## Tfpi (Tissue factor pathway inhibitor), Rattus norvegicus

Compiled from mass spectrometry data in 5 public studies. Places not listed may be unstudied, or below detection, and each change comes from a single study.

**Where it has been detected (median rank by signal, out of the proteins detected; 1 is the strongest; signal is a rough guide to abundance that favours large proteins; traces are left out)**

• neurointermediate lobe of pituitary — #3200 of 7400 (2 studies, 2800 to 3600)

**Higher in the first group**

• lung tissue of rats; 3 h after oleic acid vs before treatment: 3.7x (n=3)
• lung tissue of rats; 6 h after oleic acid vs before treatment: 3.5x (n=3)
• primary cells from DMBA-induced mammary tumours of female Wistar rats, expanded in culture; 3D spheroid culture vs 2D monolayer culture: 3x (n=5)

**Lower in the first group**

• angiotumoroids of primary rat breast tumor cells co-cultured with adipose-derived microvascular fragments in low-attachment culture vs spheroids of rat adipose-derived microvascular fragments grown in low-attachment culture; angiotumoroid (tumor cells plus microvascular fragments) vs microvascular fragment spheroid: quantified only in MVF spheroid (n=4)